SSU72 (RNA polymerase II subunit A C-terminal domain phosphatase SSU72), Saccharomyces cerevisiae [P53538]

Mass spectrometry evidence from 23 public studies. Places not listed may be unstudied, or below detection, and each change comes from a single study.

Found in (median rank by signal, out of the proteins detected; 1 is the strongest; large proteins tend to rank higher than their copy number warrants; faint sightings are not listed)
- cultured cells  #2200 of 3900 (20 studies, middle half 2000 to 2700)

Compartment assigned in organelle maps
- nucleus  yeast cells

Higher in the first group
- Saccharomyces cerevisiae cells | 37 °C for 60 min vs 25 °C, Hsf1-depleted Msn2/4-deleted cells | 2.9x (n=3)
- Saccharomyces cerevisiae cells | Hsf1 depletion with Msn2/Msn4 deletion vs wild type, at 37 °C for 60 min | 2.2x (n=3)
- diploid SK1 budding yeast cells | 10 h vs 0 h in sporulation medium | 1.7x (n=3)

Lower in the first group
- chromatin fraction of alpha-factor G1-arrested Saccharomyces cerevisiae cells | Zeocin vs untreated, in wild-type cells | 1.4x (n=3)